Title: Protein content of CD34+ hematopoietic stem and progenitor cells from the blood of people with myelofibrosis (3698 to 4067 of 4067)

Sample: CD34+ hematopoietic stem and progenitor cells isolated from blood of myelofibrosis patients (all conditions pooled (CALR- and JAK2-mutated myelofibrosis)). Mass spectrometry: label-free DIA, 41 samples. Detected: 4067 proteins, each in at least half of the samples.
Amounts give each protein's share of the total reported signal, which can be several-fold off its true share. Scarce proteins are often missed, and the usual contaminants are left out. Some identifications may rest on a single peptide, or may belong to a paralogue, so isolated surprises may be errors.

ATP-binding cassette sub-family C member 4 (ABCC4): 30 ppm; Mitochondrial chaperone BCS1 (BCS1L): 30 ppm; Immunoglobulin J chain (JCHAIN): 30 ppm; Signal peptidase complex catalytic subunit SEC11C (SEC11C): 30 ppm; G-patch domain and KOW motifs-containing protein (GPKOW): 30 ppm; Nuclear factor NF-kappa-B p100 subunit (NFKB2): 30 ppm; Importin-8 (IPO8): 30 ppm; Ubiquitin-conjugating enzyme E2 J1 (UBE2J1): 30 ppm; Myotubularin-related protein 12 (MTMR12): 30 ppm; Shootin-1 (SHTN1): 29 ppm; CLIP-associating protein 2 (CLASP2): 29 ppm; Protein phosphatase 1B (PPM1B): 29 ppm; Dual specificity mitogen-activated protein kinase kinase 6 (MAP2K6): 29 ppm; PDZ domain-containing protein 8 (PDZD8): 29 ppm; MORC family CW-type zinc finger protein 3 (MORC3): 29 ppm; CD99 antigen-like protein 2 (CD99L2): 29 ppm; WD repeat-containing protein 48 (WDR48): 29 ppm.
Vesicle-associated membrane protein 5 (VAMP5): 29 ppm; Myeloid-associated differentiation marker (MYADM): 29 ppm; Cysteine and histidine-rich domain-containing protein 1 (CHORDC1): 29 ppm; E3 ubiquitin-protein ligase CBL-C (CBLC): 29 ppm; Sarcosine dehydrogenase, mitochondrial (SARDH): 29 ppm; CD48 antigen (CD48): 29 ppm; Ral GTPase-activating protein subunit beta (RALGAPB): 29 ppm; Telomere-associated protein RIF1 (RIF1): 29 ppm; Peptidylprolyl isomerase domain and WD repeat-containing protein 1 (PPWD1): 29 ppm; Coiled-coil and C2 domain-containing protein 1A (CC2D1A): 29 ppm; Cell cycle control protein 50A (TMEM30A): 29 ppm; E3 ubiquitin-protein ligase HECTD3 (HECTD3): 29 ppm; Kinetochore-associated protein DSN1 homolog (DSN1): 29 ppm; Receptor-type tyrosine-protein phosphatase alpha (PTPRA): 29 ppm; Dynein axonemal assembly factor 10 (DNAAF10): 29 ppm; Plexin domain-containing protein 2 (PLXDC2): 29 ppm; Ribulose-phosphate 3-epimerase (RPE): 29 ppm.
Ubiquitin carboxyl-terminal hydrolase 11 (USP11): 29 ppm; Hepatoma-derived growth factor-related protein 3 (HDGFL3): 29 ppm; Small integral membrane protein 1 (SMIM1): 29 ppm; Granzyme A (GZMA): 29 ppm; Endophilin-A2 (SH3GL1): 29 ppm; Pre-mRNA-splicing factor SLU7 (SLU7): 29 ppm; cAMP-dependent protein kinase type I-beta regulatory subunit (PRKAR1B): 29 ppm; U3 small nucleolar ribonucleoprotein protein MPP10 (MPHOSPH10): 29 ppm; Putative lipid scramblase CLPTM1 (CLPTM1): 29 ppm; (3R)-3-hydroxyacyl-CoA dehydrogenase (HSD17B8): 29 ppm; Axin interactor, dorsalization-associated protein (AIDA): 29 ppm; ATP-dependent RNA helicase DDX24 (DDX24): 28 ppm; Histone-lysine N-methyltransferase SETD1A (SETD1A): 28 ppm; Tetratricopeptide repeat protein 38 (TTC38): 28 ppm; tRNA (cytosine(72)-C(5))-methyltransferase NSUN6 (NSUN6): 28 ppm; Adenosine deaminase 2 (ADA2): 28 ppm; S1 RNA-binding domain-containing protein 1 (SRBD1): 28 ppm.
BOS complex subunit NOMO1 (NOMO1): 28 ppm; ADP-ribosylation factor GTPase-activating protein 1 (ARFGAP1): 28 ppm; Genetic suppressor element 1 (GSE1): 28 ppm; Histone deacetylase 3 (HDAC3): 28 ppm; WD repeat-containing protein 46 (WDR46): 28 ppm; WW domain-containing adapter protein with coiled-coil (WAC): 28 ppm; Lipid scramblase CLPTM1L (CLPTM1L): 28 ppm; WD repeat-containing protein 81 (WDR81): 28 ppm; 5'-3' exonuclease PLD4 (PLD4): 28 ppm; Methionine aminopeptidase 1 (METAP1): 28 ppm; Stromal cell-derived factor 2 (SDF2): 28 ppm; Gephyrin (GPHN): 28 ppm; E3 ubiquitin-protein ligase RING1 (RING1): 28 ppm; UPF0598 protein C8orf82 (C8orf82): 28 ppm; Ubiquitin-protein ligase E3C (UBE3C): 28 ppm; DENN domain-containing protein 4C (DENND4C): 28 ppm; AKAP2: 28 ppm.
5'-AMP-activated protein kinase subunit gamma-1 (PRKAG1): 28 ppm; Solute carrier family 2, facilitated glucose transporter member 1 (SLC2A1): 28 ppm; Vacuolar protein sorting-associated protein 52 homolog (VPS52): 28 ppm; Procollagen-lysine,2-oxoglutarate 5-dioxygenase 1 (PLOD1): 28 ppm; UPF0449 protein C19orf25 (C19orf25): 28 ppm; GDP-fucose protein O-fucosyltransferase 1 (POFUT1): 27 ppm; Protein AATF (AATF): 27 ppm; Deubiquitinase OTUD6B (OTUD6B): 27 ppm; Transcription initiation factor TFIID subunit 4 (TAF4): 27 ppm; Ubiquilin-4 (UBQLN4): 27 ppm; Eukaryotic translation initiation factor 4 gamma 3 (EIF4G3): 27 ppm; Vesicle-associated membrane protein 4 (VAMP4): 27 ppm; Caveolae-associated protein 1 (CAVIN1): 27 ppm; DNA repair protein XRCC4 (XRCC4): 27 ppm; Megakaryocyte and platelet inhibitory receptor G6b (MPIG6B): 27 ppm; Interferon regulatory factor 3 (IRF3): 27 ppm; BLOC-1-related complex subunit 6 (BORCS6): 27 ppm.
Galectin-8 (LGALS8): 27 ppm; ZADH2: 27 ppm; Protein YIF1B (YIF1B): 27 ppm; Calcium uptake protein 1, mitochondrial (MICU1): 27 ppm; Bromodomain-containing protein 8 (BRD8): 27 ppm; Zinc finger E-box-binding homeobox 2 (ZEB2): 27 ppm; COP9 signalosome complex subunit 7a (COPS7A): 27 ppm; Translocating chain-associated membrane protein 1 (TRAM1): 27 ppm; Something about silencing protein 10 (UTP3): 27 ppm; Kinesin-like protein KIF13B (KIF13B): 27 ppm; CCR4-NOT transcription complex subunit 2 (CNOT2): 27 ppm; NHS-like protein 2 (NHSL2): 27 ppm; Sigma non-opioid intracellular receptor 1 (SIGMAR1): 27 ppm; Phosphatidylinositol 4,5-bisphosphate 3-kinase catalytic subunit beta isoform (PIK3CB): 27 ppm; Optic atrophy 3 protein (OPA3): 26 ppm; Transmembrane protein 214 (TMEM214): 26 ppm; DNA-binding protein RFX5 (RFX5): 26 ppm.
Polycomb protein SUZ12 (SUZ12): 26 ppm; Transcription factor Sp1 (SP1): 26 ppm; DNA repair protein complementing XP-C cells (XPC): 26 ppm; Transmembrane protein 87A (TMEM87A): 26 ppm; Retinol dehydrogenase 14 (RDH14): 26 ppm; CD226 antigen (CD226): 26 ppm; Epididymis-specific alpha-mannosidase (MAN2B2): 26 ppm; Dedicator of cytokinesis protein 1 (DOCK1): 26 ppm; Tensin-3 (TNS3): 26 ppm; Splicing regulator SDE2 (SDE2): 26 ppm; Vacuolar protein sorting-associated protein 8 homolog (VPS8): 26 ppm; ADP-ribosylation factor-like protein 1 (ARL1): 26 ppm; Polyunsaturated fatty acid lipoxygenase ALOX12 (ALOX12): 26 ppm; Structural maintenance of chromosomes protein 6 (SMC6): 26 ppm; Heat shock 70 kDa protein 4L (HSPA4L): 26 ppm; Probable ATP-dependent RNA helicase DDX60 (DDX60): 26 ppm; EEF1AKNMT: 26 ppm.
Apoptotic protease-activating factor 1 (APAF1): 26 ppm; Solute carrier family 2, facilitated glucose transporter member 3 (SLC2A3): 26 ppm; Docking protein 1 (DOK1): 26 ppm; Mitochondrial glutathione transporter SLC25A40 (SLC25A40): 26 ppm; Transport and Golgi organization protein 2 homolog (TANGO2): 25 ppm; DNA polymerase beta (POLB): 25 ppm; ATP-dependent zinc metalloprotease YME1L1 (YME1L1): 25 ppm; Ras-related protein R-Ras (RRAS): 25 ppm; Coiled-coil domain-containing protein 88B (CCDC88B): 25 ppm; Eukaryotic translation initiation factor 2D (EIF2D): 25 ppm; TGF-beta-activated kinase 1 and MAP3K7-binding protein 2 (TAB2): 25 ppm; UBAP1-MVB12-associated (UMA)-domain containing protein 1 (UMAD1): 25 ppm; Protein FAM118B (FAM118B): 25 ppm; Aftiphilin (AFTPH): 25 ppm; Protein C10 (C12orf57): 25 ppm; Nucleoporin NUP188 (NUP188): 25 ppm; Galactocerebrosidase (GALC): 25 ppm.
E3 ubiquitin-protein ligase ARIH2 (ARIH2): 25 ppm; Metalloreductase STEAP3 (STEAP3): 25 ppm; ATP-dependent DNA/RNA helicase DHX36 (DHX36): 25 ppm; Dolichyl-diphosphooligosaccharide--protein glycosyltransferase subunit MAGT1 (MAGT1): 25 ppm; Nuclear transcription factor Y subunit alpha (NFYA): 25 ppm; cAMP-dependent protein kinase catalytic subunit alpha (PRKACA): 25 ppm; PH-interacting protein (PHIP): 25 ppm; Rab GTPase-binding effector protein 2 (RABEP2): 25 ppm; Probable ATP-dependent RNA helicase DDX47 (DDX47): 25 ppm; Protein PRRC2A (PRRC2A): 25 ppm; Suppressor of SWI4 1 homolog (PPAN): 25 ppm; Aladin (AAAS): 25 ppm; Complex I assembly factor TIMMDC1, mitochondrial (TIMMDC1): 25 ppm; TATA-binding protein-associated factor 2N (TAF15): 25 ppm; Carboxypeptidase D (CPD): 25 ppm; Armadillo repeat-containing protein 1 (ARMC1): 25 ppm; Stonin-2 (STON2): 25 ppm.
Immunity-related GTPase family Q protein (IRGQ): 25 ppm; Small ribosomal subunit protein bS16m (MRPS16): 25 ppm; V-type proton ATPase subunit S1 (ATP6AP1): 25 ppm; MAP kinase-activating death domain protein (MADD): 25 ppm; Glucocorticoid receptor (NR3C1): 24 ppm; Serine/threonine-protein phosphatase 6 catalytic subunit (PPP6C): 24 ppm; Bromodomain adjacent to zinc finger domain protein 1A (BAZ1A): 24 ppm; Calcium-transporting ATPase type 2C member 1 (ATP2C1): 24 ppm; ATP-binding cassette sub-family F member 2 (ABCF2): 24 ppm; Alpha-2-macroglobulin (A2M): 24 ppm; Geranylgeranyl transferase type-2 subunit alpha (RABGGTA): 24 ppm; Regulator of cell cycle RGCC (RGCC): 24 ppm; Transmembrane protein 222 (TMEM222): 24 ppm; Myosin light chain 4 (MYL4): 24 ppm; DDB1- and CUL4-associated factor 1 (DCAF1): 24 ppm; Small subunit processome component 20 homolog (UTP20): 24 ppm; Ribosome-recycling factor, mitochondrial (MRRF): 24 ppm.
Cell division cycle protein 16 homolog (CDC16): 24 ppm; Cdc42-interacting protein 4 (TRIP10): 24 ppm; Acyl-CoA 6-desaturase (FADS2): 24 ppm; Synergin gamma (SYNRG): 24 ppm; Protein phosphatase inhibitor 2 (PPP1R2): 24 ppm; Sp110 nuclear body protein (SP110): 24 ppm; Transmembrane protein with metallophosphoesterase domain (TMPPE): 24 ppm; Nucleotide triphosphate diphosphatase NUDT15 (NUDT15): 24 ppm; Phosphatidylinositol 3-kinase catalytic subunit type 3 (PIK3C3): 23 ppm; 2-5A-dependent ribonuclease (RNASEL): 23 ppm; Protein kinase C theta type (PRKCQ): 23 ppm; 1-acyl-sn-glycerol-3-phosphate acyltransferase gamma (AGPAT3): 23 ppm; NADH dehydrogenase [ubiquinone] 1 alpha subcomplex assembly factor 4 (NDUFAF4): 23 ppm; Plexin-B2 (PLXNB2): 23 ppm; Capping protein-inhibiting regulator of actin dynamics (CRACD): 23 ppm; Proteasome assembly chaperone 2 (PSMG2): 23 ppm; Small ribosomal subunit protein mS25 (MRPS25): 23 ppm.
von Willebrand factor A domain-containing protein 8 (VWA8): 23 ppm; Kinesin light chain 4 (KLC4): 23 ppm; Rhomboid-related protein 4 (RHBDD1): 23 ppm; Junction plakoglobin (JUP): 23 ppm; Ubiquitin thioesterase OTU1 (YOD1): 23 ppm; Trafficking protein particle complex subunit 8 (TRAPPC8): 23 ppm; E3 ubiquitin-protein ligase TRIM4 (TRIM4): 23 ppm; Nuclear receptor coactivator 2 (NCOA2): 22 ppm; Diacylglycerol lipase-beta (DAGLB): 22 ppm; DENN domain-containing protein 10 (DENND10): 22 ppm; Dynamin-3 (DNM3): 22 ppm; Multiple inositol polyphosphate phosphatase 1 (MINPP1): 22 ppm; Histone-lysine N-methyltransferase 2A (KMT2A): 22 ppm; Cartilage-associated protein (CRTAP): 22 ppm; Ras-related protein Rab-1B (RAB1B): 22 ppm; N-acylglucosamine 2-epimerase (RENBP): 22 ppm; Nuclear receptor corepressor 2 (NCOR2): 22 ppm.
Dipeptidyl peptidase 9 (DPP9): 22 ppm; Carboxypeptidase Q (CPQ): 22 ppm; Transmembrane protein 209 (TMEM209): 22 ppm; NAD-dependent protein deacetylase sirtuin-3, mitochondrial (SIRT3): 22 ppm; PAX3- and PAX7-binding protein 1 (PAXBP1): 22 ppm; AP2-associated protein kinase 1 (AAK1): 22 ppm; Glomulin (GLMN): 22 ppm; CD59 glycoprotein (CD59): 22 ppm; Ubiquitin-conjugating enzyme E2 H (UBE2H): 22 ppm; Protein CREG1 (CREG1): 22 ppm; Arginase-1 (ARG1): 22 ppm; Glutamine-dependent NAD(+) synthetase (NADSYN1): 22 ppm; Glycogen synthase kinase-3 alpha (GSK3A): 22 ppm; Vascular endothelial zinc finger 1 (VEZF1): 22 ppm; Proteasome subunit beta type-5 (PSMB5): 21 ppm; Importin-11 (IPO11): 21 ppm; 1-phosphatidylinositol 4,5-bisphosphate phosphodiesterase beta-3 (PLCB3): 21 ppm.
Protein mono-ADP-ribosyltransferase PARP10 (PARP10): 21 ppm; Transcription factor Sp3 (SP3): 21 ppm; Vacuolar protein sorting-associated protein 51 homolog (VPS51): 21 ppm; Transforming growth factor-beta receptor-associated protein 1 (TGFBRAP1): 21 ppm; Protein MTSS 1 (MTSS1): 21 ppm; NLR family member X1 (NLRX1): 21 ppm; FAST kinase domain-containing protein 4 (TBRG4): 21 ppm; Acyl-coenzyme A thioesterase MBLAC2 (MBLAC2): 21 ppm; Pleckstrin homology domain-containing family F member 2 (PLEKHF2): 21 ppm; Myoferlin (MYOF): 21 ppm; SHC-transforming protein 1 (SHC1): 21 ppm; RABGAP1L: 21 ppm; Peroxisomal acyl-coenzyme A oxidase 3 (ACOX3): 21 ppm; RNA-binding protein FXR2 (FXR2): 20 ppm; COMM domain-containing protein 4 (COMMD4): 20 ppm; Mannosyl-oligosaccharide 1,2-alpha-mannosidase IB (MAN1A2): 20 ppm; Presenilin-1 (PSEN1): 20 ppm.
Calcium-binding and coiled-coil domain-containing protein 1 (CALCOCO1): 20 ppm; Kelch repeat and BTB domain-containing protein 11 (KBTBD11): 20 ppm; Msx2-interacting protein (SPEN): 20 ppm; SLC22A18: 20 ppm; Caspase-4 (CASP4): 20 ppm; PDZ domain-containing protein GIPC3 (GIPC3): 20 ppm; DNA-directed RNA polymerases I, II, and III subunit RPABC5 (POLR2L): 20 ppm; Large ribosomal subunit protein eL21 (RPL21): 20 ppm; PH and SEC7 domain-containing protein 4 (PSD4): 20 ppm; DNA-directed RNA polymerases I, II, and III subunit RPABC4 (POLR2K): 20 ppm; Cytochrome c oxidase subunit 3 (MT-CO3): 20 ppm; Ankyrin repeat and SAM domain-containing protein 1A (ANKS1A): 20 ppm; Mitochondrial import inner membrane translocase subunit Tim9 (TIMM9): 20 ppm; Transmembrane emp24 domain-containing protein 1 (TMED1): 19 ppm; Acetyl-CoA carboxylase 1 (ACACA): 19 ppm; tRNA (guanine(37)-N(1))-methyltransferase (TRMT5): 19 ppm; Zinc finger protein 148 (ZNF148): 19 ppm.
E3 ubiquitin-protein ligase UBR1 (UBR1): 19 ppm; Thioredoxin domain-containing protein 9 (TXNDC9): 19 ppm; ELKS/Rab6-interacting/CAST family member 1 (ERC1): 19 ppm; Complement component C9 (C9): 19 ppm; RalA-binding protein 1 (RALBP1): 19 ppm; Beta/gamma crystallin domain-containing protein 1 (CRYBG1): 19 ppm; Monocarboxylate transporter 1 (SLC16A1): 19 ppm; FMR1-interacting protein NUFIP2 (NUFIP2): 19 ppm; Methylated-DNA--protein-cysteine methyltransferase (MGMT): 19 ppm; FYVE and coiled-coil domain-containing protein 1 (FYCO1): 19 ppm; Iduronate 2-sulfatase (IDS): 19 ppm; Protein SAAL1 (SAAL1): 19 ppm; FYVE, RhoGEF and PH domain-containing protein 4 (FGD4): 19 ppm; E2F-associated phosphoprotein (EAPP): 19 ppm; Dual adapter for phosphotyrosine and 3-phosphotyrosine and 3-phosphoinositide (DAPP1): 19 ppm; Protein transport protein Sec24B (SEC24B): 19 ppm; Glutathione peroxidase 7 (GPX7): 19 ppm.
CREB-binding protein (CREBBP): 18 ppm; Ankyrin repeat domain-containing protein 22 (ANKRD22): 18 ppm; Protein Njmu-R1 (C17orf75): 18 ppm; PHD finger protein 6 (PHF6): 18 ppm; Antiviral innate immune response effector IFIT1 (IFIT1): 18 ppm; Nuclear valosin-containing protein-like (NVL): 18 ppm; WD repeat-containing protein 89 (WDR89): 18 ppm; Toll-like receptor 2 (TLR2): 18 ppm; EH domain-binding protein 1-like protein 1 (EHBP1L1): 18 ppm; Protein disulfide isomerase CRELD1 (CRELD1): 18 ppm; Pericentrin (PCNT): 18 ppm; Calcium/calmodulin-dependent protein kinase type 1 (CAMK1): 18 ppm; RalBP1-associated Eps domain-containing protein 1 (REPS1): 18 ppm; COMM domain-containing protein 7 (COMMD7): 18 ppm; Golgin subfamily A member 3 (GOLGA3): 18 ppm; KxDL motif-containing protein 1 (KXD1): 18 ppm; Peroxisomal biogenesis factor 19 (PEX19): 18 ppm.
Alpha-1B-glycoprotein (A1BG): 18 ppm; F-box only protein 7 (FBXO7): 18 ppm; Arginyl-tRNA--protein transferase 1 (ATE1): 18 ppm; Rho family-interacting cell polarization regulator 2 (RIPOR2): 17 ppm; Volume-regulated anion channel subunit LRRC8D (LRRC8D): 17 ppm; Syntaxin-16 (STX16): 17 ppm; F-box only protein 22 (FBXO22): 17 ppm; Tyrosyl-DNA phosphodiesterase 2 (TDP2): 17 ppm; Probable E3 ubiquitin-protein ligase HERC4 (HERC4): 17 ppm; Protein EFR3 homolog A (EFR3A): 17 ppm; Marginal zone B- and B1-cell-specific protein (MZB1): 17 ppm; General transcription and DNA repair factor IIH helicase/translocase subunit XPB (ERCC3): 17 ppm; Supervillin (SVIL): 17 ppm; NK-tumor recognition protein (NKTR): 17 ppm; Disheveled-associated activator of morphogenesis 1 (DAAM1): 17 ppm; Conserved oligomeric Golgi complex subunit 2 (COG2): 17 ppm; Eukaryotic translation initiation factor 1 (EIF1): 17 ppm.
Tyrosine-protein phosphatase non-receptor type 18 (PTPN18): 17 ppm; Cell adhesion molecule CEACAM1 (CEACAM1): 16 ppm; High mobility group protein HMGI-C (HMGA2): 16 ppm; Lysophosphatidylserine lipase ABHD12 (ABHD12): 16 ppm; Protein LSM14 homolog B (LSM14B): 16 ppm; Zinc finger CCCH-type antiviral protein 1-like (ZC3HAV1L): 16 ppm; Coiled-coil domain-containing protein 9 (CCDC9): 16 ppm; Ubiquitin carboxyl-terminal hydrolase 8 (USP8): 16 ppm; Sin3 histone deacetylase corepressor complex component SDS3 (SUDS3): 16 ppm; ATP-dependent translocase ABCB1 (ABCB1): 16 ppm; Transmembrane protein 164 (TMEM164): 15 ppm; cAMP-dependent protein kinase catalytic subunit beta (PRKACB): 15 ppm; Diacylglycerol O-acyltransferase 1 (DGAT1): 15 ppm; Dehydrogenase/reductase SDR family member 7B (DHRS7B): 15 ppm; RAC-alpha serine/threonine-protein kinase (AKT1): 15 ppm; CMRF35-like molecule 8 (CD300A): 15 ppm; FAD-linked sulfhydryl oxidase ALR (GFER): 15 ppm.
tRNA (adenine(58)-N(1))-methyltransferase catalytic subunit TRMT61A (TRMT61A): 15 ppm; ATPase family AAA domain-containing protein 2 (ATAD2): 15 ppm; TBC1 domain family member 10B (TBC1D10B): 15 ppm; Protein C-mannosyl-transferase DPY19L1 (DPY19L1): 15 ppm; Stromal membrane-associated protein 1 (SMAP1): 15 ppm; Serine/threonine-protein kinase TAO1 (TAOK1): 15 ppm; Cytosolic Fe-S cluster assembly factor NUBP2 (NUBP2): 15 ppm; RILP-like protein 2 (RILPL2): 14 ppm; KH domain-containing, RNA-binding, signal transduction-associated protein 2 (KHDRBS2): 14 ppm; PRKC apoptosis WT1 regulator protein (PAWR): 14 ppm; 7SK snRNA methylphosphate capping enzyme (MEPCE): 14 ppm; CKLF-like MARVEL transmembrane domain-containing protein 5 (CMTM5): 14 ppm; Myosin phosphatase Rho-interacting protein (MPRIP): 14 ppm; pre-mRNA 3' end processing protein WDR33 (WDR33): 14 ppm; Transcription initiation factor TFIID subunit 6 (TAF6): 13 ppm; 2-oxoisovalerate dehydrogenase subunit beta, mitochondrial (BCKDHB): 13 ppm; RAC-beta serine/threonine-protein kinase (AKT2): 13 ppm.
Spastin (SPAST): 13 ppm; Uncharacterized protein KIAA1143 (KIAA1143): 13 ppm; MMS19 nucleotide excision repair protein homolog (MMS19): 13 ppm; Mitogen-activated protein kinase kinase kinase 5 (MAP3K5): 13 ppm; Casein kinase I isoform alpha (CSNK1A1): 13 ppm; Matrix-remodeling-associated protein 7 (MXRA7): 12 ppm; Signal transducer and activator of transcription 6 (STAT6): 12 ppm; Equilibrative nucleoside transporter 1 (SLC29A1): 12 ppm; Choline transporter-like protein 1 (SLC44A1): 12 ppm; Sorting nexin-18 (SNX18): 12 ppm; DNA-binding protein SATB1 (SATB1): 12 ppm; Inositol-trisphosphate 3-kinase B (ITPKB): 11 ppm; Mast cell-expressed membrane protein 1 (MCEMP1): 11 ppm; Vam6/Vps39-like protein (VPS39): 11 ppm; Scavenger receptor class F member 1 (SCARF1): 11 ppm; Serine/threonine-protein kinase 3 (STK3): 11 ppm; RCC1-like G exchanging factor-like protein (RCC1L): 11 ppm.
LYR motif-containing protein 2 (LYRM2): 10 ppm; Copper transport protein ATOX1 (ATOX1): 9.9 ppm; Phosphoprotein associated with glycosphingolipid-enriched microdomains 1 (PAG1): 9.7 ppm; Zinc finger protein 512B (ZNF512B): 9.6 ppm; DNA-directed RNA polymerase II subunit RPB4 (POLR2D): 9.6 ppm; Src-like-adapter 2 (SLA2): 9.1 ppm; TOX high mobility group box family member 4 (TOX4): 9 ppm; Centrosomal protein 43 (CEP43): 8.8 ppm; TBC1 domain family member 4 (TBC1D4): 8.6 ppm; Ubiquitin-like modifier-activating enzyme ATG7 (ATG7): 8.6 ppm; Integrator complex subunit 4 (INTS4): 8.2 ppm; Afadin (AFDN): 7.5 ppm; Transcription elongation factor A protein-like 3 (TCEAL3): 7.4 ppm.